## Linoleamide

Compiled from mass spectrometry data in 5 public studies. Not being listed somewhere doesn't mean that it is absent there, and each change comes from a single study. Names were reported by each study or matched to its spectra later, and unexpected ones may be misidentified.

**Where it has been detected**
- blood serum (Homo sapiens) [2 studies]
- liver (Homo sapiens) [1 study]
- blood plasma (Homo sapiens) [1 study]
- feces (Homo sapiens) [1 study]
- lung (Mus musculus) [1 study]